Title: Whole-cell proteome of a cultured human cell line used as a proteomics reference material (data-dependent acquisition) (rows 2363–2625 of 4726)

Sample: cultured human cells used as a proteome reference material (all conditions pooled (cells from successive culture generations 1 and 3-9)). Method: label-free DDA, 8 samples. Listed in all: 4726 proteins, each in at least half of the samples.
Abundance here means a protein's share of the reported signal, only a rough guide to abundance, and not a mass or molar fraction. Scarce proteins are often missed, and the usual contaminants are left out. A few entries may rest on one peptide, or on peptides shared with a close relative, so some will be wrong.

Large ribosomal subunit protein uL14m (MRPL14): 17 ppm; Catechol O-methyltransferase (COMT): 17 ppm; U3 small nucleolar RNA-associated protein 18 homolog (UTP18): 17 ppm; Laminin subunit beta-1 (LAMB1): 17 ppm; Pumilio homolog 1 (PUM1): 17 ppm; Adipose-secreted signaling protein (ADISSP): 17 ppm, found in 7 of 8; GPN-loop GTPase 1 (GPN1): 17 ppm; ATP-binding cassette sub-family D member 1 (ABCD1): 17 ppm; WD repeat-containing protein 44 (WDR44): 17 ppm; Ras-related protein Rap-2c (RAP2C): 17 ppm; Galactose mutarotase (GALM): 17 ppm, found in 7 of 8; DDB1- and CUL4-associated factor 7 (DCAF7): 17 ppm.
Guanine nucleotide-binding protein G(q) subunit alpha (GNAQ): 17 ppm; Bifunctional UDP-N-acetylglucosamine 2-epimerase/N-acetylmannosamine kinase (GNE): 17 ppm; Dynein axonemal assembly factor 5 (DNAAF5): 17 ppm; FAD synthase (FLAD1): 17 ppm; BET1-like protein (BET1L): 17 ppm, found in 7 of 8; TP53-regulated inhibitor of apoptosis 1 (TRIAP1): 17 ppm, found in 7 of 8; Nuclear inhibitor of protein phosphatase 1 (PPP1R8): 17 ppm; Translation initiation factor eIF2B subunit delta (EIF2B4): 17 ppm; Syntaxin-3 (STX3): 17 ppm; Ataxin-2 (ATXN2): 17 ppm; RNA-binding protein 42 (RBM42): 17 ppm; Peripheral plasma membrane protein CASK (CASK): 17 ppm.
Zinc transporter 7 (SLC30A7): 17 ppm; Small ribosomal subunit protein uS14m (MRPS14): 17 ppm, found in 6 of 8; Integrin alpha-6 (ITGA6): 17 ppm; ORM1-like protein 3 (ORMDL3): 17 ppm, found in 6 of 8; Ladinin-1 (LAD1): 17 ppm; U3 small nucleolar RNA-interacting protein 2 (RRP9): 17 ppm; Putative phospholipase B-like 2 (PLBD2): 17 ppm; Large ribosomal subunit protein mL63 (MRPL57): 17 ppm; Ribosomal RNA-processing protein 7 homolog A (RRP7A): 17 ppm; Tyrosyl-DNA phosphodiesterase 2 (TDP2): 17 ppm; DNA-directed RNA polymerase II subunit RPB7 (POLR2G): 17 ppm; Exportin-5 (XPO5): 17 ppm.
Arginine/serine-rich coiled-coil protein 2 (RSRC2): 17 ppm; Progranulin (GRN): 17 ppm; TBC1 domain family member 9B (TBC1D9B): 17 ppm; Succinate-semialdehyde dehydrogenase, mitochondrial (ALDH5A1): 17 ppm; Microfibrillar-associated protein 1 (MFAP1): 17 ppm; Probable RNA-binding protein EIF1AD (EIF1AD): 16 ppm, found in 7 of 8; Small ubiquitin-related modifier 3 (SUMO3): 16 ppm, found in 5 of 8; Prolyl 4-hydroxylase subunit alpha-1 (P4HA1): 16 ppm; Myelin basic protein (MBP): 16 ppm; Cohesin subunit SA-2 (STAG2): 16 ppm; Disks large homolog 1 (DLG1): 16 ppm; Golgi apparatus membrane protein TVP23 homolog B (TVP23B): 16 ppm, found in 7 of 8.
Carboxypeptidase D (CPD): 16 ppm; La-related protein 7 (LARP7): 16 ppm; NADH dehydrogenase [ubiquinone] 1 alpha subcomplex subunit 10, mitochondrial (NDUFA10): 16 ppm; 2-hydroxyacyl-CoA lyase 2 (ILVBL): 16 ppm; Phosphoribosyl pyrophosphate synthase-associated protein 1 (PRPSAP1): 16 ppm; Leucine zipper transcription factor-like protein 1 (LZTFL1): 16 ppm; CDP-diacylglycerol--inositol 3-phosphatidyltransferase (CDIPT): 16 ppm, found in 5 of 8; Sorting nexin-6 (SNX6): 16 ppm; Nuclear pore complex protein Nup205 (NUP205): 16 ppm; Medium-chain specific acyl-CoA dehydrogenase, mitochondrial (ACADM): 16 ppm, found in 7 of 8; Nuclear pore complex protein Nup107 (NUP107): 16 ppm; SH2/SH3 adapter protein NCK1 (NCK1): 16 ppm.
Nuclear receptor 2C2-associated protein (NR2C2AP): 16 ppm; V-type proton ATPase subunit F (ATP6V1F): 16 ppm, found in 7 of 8; Syntaxin-binding protein 2 (STXBP2): 16 ppm; Eukaryotic translation initiation factor 4E type 2 (EIF4E2): 16 ppm; 5'-deoxynucleotidase HDDC2 (HDDC2): 16 ppm; Nuclear pore complex protein Nup153 (NUP153): 16 ppm; Nonsense-mediated mRNA decay factor SMG9 (SMG9): 16 ppm; Condensin complex subunit 3 (NCAPG): 16 ppm; DNA-directed RNA polymerase II subunit RPB2 (POLR2B): 16 ppm; Iron-sulfur cluster assembly enzyme ISCU (ISCU): 16 ppm; Pre-mRNA-splicing factor RBM22 (RBM22): 16 ppm; Cell division cycle-associated protein 3 (CDCA3): 16 ppm.
Dynactin subunit 3 (DCTN3): 16 ppm; Dihydrofolate reductase (DHFR): 16 ppm; UDP-glucuronic acid decarboxylase 1 (UXS1): 16 ppm; 3-hydroxyisobutyryl-CoA hydrolase, mitochondrial (HIBCH): 16 ppm; Thymocyte nuclear protein 1 (THYN1): 16 ppm; Nucleolar complex protein 2 homolog (NOC2L): 16 ppm; BRO1 domain-containing protein BROX (BROX): 16 ppm; Mitotic interactor and substrate of PLK1 (MISP): 16 ppm; Syntaxin-6 (STX6): 16 ppm, found in 7 of 8; Retinoid-inducible serine carboxypeptidase (SCPEP1): 16 ppm; Armadillo repeat-containing X-linked protein 3 (ARMCX3): 16 ppm; Signal transducer and activator of transcription 3 (STAT3): 16 ppm.
Bcl-2 homologous antagonist/killer (BAK1): 16 ppm, found in 7 of 8; tRNA (guanine(6)-N(2))-methyltransferase THUMP3 (THUMPD3): 16 ppm; Rab GTPase-binding effector protein 1 (RABEP1): 16 ppm; Cytosolic Fe-S cluster assembly factor NUBP1 (NUBP1): 15 ppm; Structural maintenance of chromosomes protein 4 (SMC4): 15 ppm; Protein transport protein Sec16A (SEC16A): 15 ppm; Cyclin-dependent kinase 5 (CDK5): 15 ppm; TSC22 domain family protein 1 (TSC22D1): 15 ppm; Thymidine kinase, cytosolic (TK1): 15 ppm; Integrin alpha-3 (ITGA3): 15 ppm; WASH complex subunit 5 (WASHC5): 15 ppm; Cytochrome c oxidase assembly factor 7 (COA7): 15 ppm.
SWI/SNF-related matrix-associated actin-dependent regulator of chromatin subfamily A member 4 (SMARCA4): 15 ppm; Exosome RNA helicase MTR4 (MTREX): 15 ppm; Phosphatidylinositol 5-phosphate 4-kinase type-2 gamma (PIP4K2C): 15 ppm; Serine/threonine-protein kinase PAK 4 (PAK4): 15 ppm; tRNA (adenine(58)-N(1))-methyltransferase non-catalytic subunit TRM6 (TRMT6): 15 ppm; RNA 3'-terminal phosphate cyclase (RTCA): 15 ppm; Polymerase delta-interacting protein 2 (POLDIP2): 15 ppm; Solute carrier family 52, riboflavin transporter, member 2 (SLC52A2): 15 ppm, found in 7 of 8; tRNA (adenine(58)-N(1))-methyltransferase catalytic subunit TRMT61A (TRMT61A): 15 ppm; Syndecan-1 (SDC1): 15 ppm; Fatty acid-binding protein, heart (FABP3): 15 ppm; 2'-5'-oligoadenylate synthase 1 (OAS1): 15 ppm.
UBX domain-containing protein 7 (UBXN7): 15 ppm; Ribose-phosphate pyrophosphokinase 2 (PRPS2): 15 ppm; Aspartyl aminopeptidase (DNPEP): 15 ppm; Proline-rich protein PRCC (PRCC): 15 ppm; Serine/threonine-protein phosphatase 6 regulatory subunit 1 (PPP6R1): 15 ppm; Large ribosomal subunit protein mL44 (MRPL44): 15 ppm; Metaxin-2 (MTX2): 15 ppm, found in 6 of 8; Chaperone Ric-8A (RIC8A): 15 ppm; NADH-ubiquinone oxidoreductase chain 6 (MT-ND6): 15 ppm, found in 7 of 8; Disks large homolog 3 (DLG3): 15 ppm; Ribonuclease P protein subunit p30 (RPP30): 15 ppm; E3 UFM1-protein ligase 1 (UFL1): 15 ppm.
Mitogen-activated protein kinase 14 (MAPK14): 15 ppm; Kinesin light chain 2 (KLC2): 15 ppm; SPRY domain-containing protein 4 (SPRYD4): 15 ppm; Choline transporter-like protein 1 (SLC44A1): 15 ppm; General transcription factor 3C polypeptide 5 (GTF3C5): 15 ppm; Dual specificity mitogen-activated protein kinase kinase 3 (MAP2K3): 15 ppm; Small ribosomal subunit protein uS15m (MRPS15): 15 ppm; Zinc finger RNA-binding protein (ZFR): 15 ppm; Something about silencing protein 10 (UTP3): 15 ppm; Periodic tryptophan protein 2 homolog (PWP2): 15 ppm; Suppressor of SWI4 1 homolog (PPAN): 15 ppm; PTB domain-containing engulfment adapter protein 1 (GULP1): 15 ppm.
THO complex subunit 2 (THOC2): 15 ppm; Zinc finger CCHC domain-containing protein 8 (ZCCHC8): 15 ppm; Complexin-2 (CPLX2): 15 ppm, found in 5 of 8; Nuclear RNA export factor 1 (NXF1): 15 ppm; Uroporphyrinogen decarboxylase (UROD): 15 ppm; COX assembly mitochondrial protein 2 homolog (CMC2): 15 ppm, found in 7 of 8; Ubiquitin-like modifier-activating enzyme 6 (UBA6): 15 ppm; Exportin-7 (XPO7): 14 ppm; Ankyrin repeat and LEM domain-containing protein 2 (ANKLE2): 14 ppm; Protein MAK16 homolog (MAK16): 14 ppm; Transmembrane and ubiquitin-like domain-containing protein 1 (TMUB1): 14 ppm, found in 7 of 8; Large subunit GTPase 1 homolog (LSG1): 14 ppm.
Protein XRP2 (RP2): 14 ppm; Proline-rich protein 15 (PRR15): 14 ppm, found in 7 of 8; General transcription factor IIF subunit 1 (GTF2F1): 14 ppm; Ribosomal RNA processing protein 1 homolog B (RRP1B): 14 ppm; U3 small nucleolar RNA-associated protein 4 homolog (UTP4): 14 ppm; GPI-anchor transamidase component PIGU (PIGU): 14 ppm, found in 6 of 8; Thymidylate synthase (TYMS): 14 ppm; Large ribosomal subunit protein uL1m (MRPL1): 14 ppm; Golgi phosphoprotein 3 (GOLPH3): 14 ppm; Golgin subfamily A member 3 (GOLGA3): 14 ppm; Syntaxin-binding protein 3 (STXBP3): 14 ppm; Kynurenine--oxoglutarate transaminase 3 (KYAT3): 14 ppm.
Syntaxin-8 (STX8): 14 ppm; Endoplasmic reticulum metallopeptidase 1 (ERMP1): 14 ppm; Signal recognition particle receptor subunit alpha (SRPRA): 14 ppm; Zinc phosphodiesterase ELAC protein 2 (ELAC2): 14 ppm; Guanine nucleotide-exchange factor SEC12 (PREB): 14 ppm; 5'-nucleotidase domain-containing protein 1 (NT5DC1): 14 ppm; Protein PRRC1 (PRRC1): 14 ppm; Protein CUSTOS (CUSTOS): 14 ppm; Serine/threonine-protein phosphatase 4 regulatory subunit 3A (PPP4R3A): 14 ppm; Ribosome-recycling factor, mitochondrial (MRRF): 14 ppm; ARF GTPase-activating protein GIT1 (GIT1): 14 ppm; Protein Dr1 (DR1): 14 ppm.
CAP-Gly domain-containing linker protein 2 (CLIP2): 14 ppm; Echinoderm microtubule-associated protein-like 2 (EML2): 14 ppm; Condensin complex subunit 1 (NCAPD2): 14 ppm; MORF4 family-associated protein 1 (MRFAP1): 14 ppm, found in 7 of 8; Casein kinase II subunit alpha' (CSNK2A2): 14 ppm; Gasdermin-E (GSDME): 14 ppm; Long-chain fatty acid transport protein 4 (SLC27A4): 14 ppm; Holocytochrome c-type synthase (HCCS): 14 ppm; Dual specificity protein phosphatase 23 (DUSP23): 14 ppm; Serine/threonine-protein phosphatase 6 catalytic subunit (PPP6C): 14 ppm; m-AAA protease-interacting protein 1, mitochondrial (MAIP1): 14 ppm; Reticulon-1 (RTN1): 14 ppm.
Alpha- and gamma-adaptin-binding protein p34 (AAGAB): 14 ppm, found in 7 of 8; Pyridoxal phosphate homeostasis protein (PLPBP): 14 ppm, found in 7 of 8; 5'-AMP-activated protein kinase subunit beta-1 (PRKAB1): 14 ppm; Protein SON (SON): 14 ppm; Amyloid beta precursor like protein 2 (APLP2): 14 ppm; Calcium-transporting ATPase type 2C member 1 (ATP2C1): 14 ppm; Focal adhesion kinase 1 (PTK2): 14 ppm; Deoxycytidylate deaminase (DCTD): 14 ppm; Oxysterol-binding protein-related protein 8 (OSBPL8): 14 ppm; Trans-Golgi network integral membrane protein 2 (TGOLN2): 14 ppm; Pachytene checkpoint protein 2 homolog (TRIP13): 14 ppm; Exosome complex component CSL4 (EXOSC1): 14 ppm.
Zinc finger protein 593 (ZNF593): 14 ppm, found in 5 of 8; Dehydrogenase/reductase SDR family member 7 (DHRS7): 14 ppm; Coiled-coil domain-containing protein 12 (CCDC12): 14 ppm; Methanethiol oxidase (SELENBP1): 14 ppm; Atlastin-2 (ATL2): 14 ppm; Multiple myeloma tumor-associated protein 2 (MMTAG2): 14 ppm; Peptidyl-prolyl cis-trans isomerase-like 3 (PPIL3): 14 ppm; AN1-type zinc finger protein 5 (ZFAND5): 14 ppm, found in 7 of 8; Nuclear pore complex protein Nup214 (NUP214): 14 ppm; Mannose-1-phosphate guanylyltransferase catalytic subunit beta (GMPPB): 13 ppm; Negative elongation factor B (NELFB): 13 ppm; Serine/threonine-protein phosphatase 2A 56 kDa regulatory subunit delta isoform (PPP2R5D): 13 ppm.
Unconventional myosin-Ie (MYO1E): 13 ppm; Nucleolar GTP-binding protein 2 (GNL2): 13 ppm; Lysosomal phospholipase A and acyltransferase (PLA2G15): 13 ppm, found in 5 of 8; Phosphoglucomutase-like protein 5 (PGM5): 13 ppm; TP53-binding protein 1 (TP53BP1): 13 ppm; Transmembrane protein 179B (TMEM179B): 13 ppm; Putative WAS protein family homolog 3 (WASH3P/WASH2P/WASHC1/…): 13 ppm; Torsin-1A-interacting protein 2 (TOR1AIP2): 13 ppm; Glycogen synthase kinase-3 beta (GSK3B): 13 ppm; Large ribosomal subunit protein bL19m (MRPL19): 13 ppm; Rho GTPase-activating protein 17 (ARHGAP17): 13 ppm; Ribosomal protein uL30-like (RPL7L1): 13 ppm.
E3 ubiquitin-protein ligase RNF126 (RNF126): 13 ppm; Methyl-CpG-binding domain protein 3 (MBD3): 13 ppm; Ubiquitin carboxyl-terminal hydrolase 15 (USP15): 13 ppm; Pantetheinase (VNN1): 13 ppm; E3 SUMO-protein ligase RanBP2 (RANBP2): 13 ppm; Glia-derived nexin (SERPINE2): 13 ppm; Amidophosphoribosyltransferase (PPAT): 13 ppm; PDZ domain-containing protein 11 (PDZD11): 13 ppm; Serine/threonine-protein kinase VRK1 (VRK1): 13 ppm; THO complex subunit 7 (THOC7): 13 ppm, found in 7 of 8; CDKN2A-interacting protein (CDKN2AIP): 13 ppm; Dimethyladenosine transferase 2, mitochondrial (TFB2M): 13 ppm.
Tyrosine-protein kinase BAZ1B (BAZ1B): 13 ppm; CCAAT/enhancer-binding protein zeta (CEBPZ): 13 ppm; Protein UXT (UXT): 13 ppm, found in 6 of 8; Deoxynucleotidyltransferase terminal-interacting protein 2 (DNTTIP2): 13 ppm; Alpha-globin transcription factor CP2 (TFCP2): 13 ppm; Ribosomal RNA-processing protein 8 (RRP8): 13 ppm; Transmembrane protein 50B (TMEM50B): 13 ppm; RNA polymerase II-associated factor 1 homolog (PAF1): 13 ppm; Pre-mRNA-splicing regulator WTAP (WTAP): 13 ppm; Zinc finger protein ubi-d4 (DPF2): 13 ppm; Sialidase-1 (NEU1): 13 ppm; Pleckstrin homology-like domain family A member 2 (PHLDA2): 13 ppm.
MICOS complex subunit MIC27 (APOOL): 13 ppm; V-type proton ATPase subunit H (ATP6V1H): 13 ppm; Serine/arginine repetitive matrix protein 1 (SRRM1): 13 ppm; TOM1-like protein 1 (TOM1L1): 13 ppm; Squalene monooxygenase (SQLE): 13 ppm; Exosome complex component RRP40 (EXOSC3): 13 ppm, found in 7 of 8; Long-chain-fatty-acid--CoA ligase 5 (ACSL5): 13 ppm; Protein SCO2 homolog, mitochondrial (SCO2): 13 ppm; Rab11 family-interacting protein 1 (RAB11FIP1): 13 ppm; Huntingtin-interacting protein 1-related protein (HIP1R): 13 ppm; NudC domain-containing protein 2 (NUDCD2): 13 ppm, found in 7 of 8; Forkhead box protein K1 (FOXK1): 13 ppm.
Ubiquinol-cytochrome c reductase complex assembly factor 6 (UQCC6): 13 ppm, found in 7 of 8; DNA fragmentation factor subunit alpha (DFFA): 13 ppm; Survival of motor neuron-related-splicing factor 30 (SMNDC1): 13 ppm; Vesicle-associated membrane protein 2 (VAMP2): 13 ppm, found in 5 of 8; Large ribosomal subunit protein mL48 (MRPL48): 13 ppm; Proteasome assembly chaperone 3 (PSMG3): 13 ppm, found in 5 of 8; Nuclear distribution protein nudE homolog 1 (NDE1): 13 ppm; HEAT repeat-containing protein 1 (HEATR1): 13 ppm; Coiled-coil domain-containing protein 9 (CCDC9): 13 ppm; Dipeptidyl peptidase 9 (DPP9): 13 ppm; Homogentisate 1,2-dioxygenase (HGD): 13 ppm.